# CHLRE_17g738850v5 (GYF domain-containing protein) in Chlamydomonas reinhardtii

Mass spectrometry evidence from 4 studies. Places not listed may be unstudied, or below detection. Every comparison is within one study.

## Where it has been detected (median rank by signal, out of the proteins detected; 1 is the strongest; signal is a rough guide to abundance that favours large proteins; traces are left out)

- cultured cells: rank 4900 of 9200 (2 studies, 2900 to 6900)

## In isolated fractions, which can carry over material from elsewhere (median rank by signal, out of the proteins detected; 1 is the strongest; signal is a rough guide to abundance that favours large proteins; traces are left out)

- cultured cells, nucleus: rank 96 of 460 (1 study)

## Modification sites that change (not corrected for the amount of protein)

- S510 phosphorylation (CHLRE_17g738850v5): high light for 24 h vs normal light, in Chlamydomonas reinhardtii cells grown photoautotrophically in TP medium (strains CC-124, CC-125 and CC-4375 IFT46::YFP): 2.6x higher (n=12)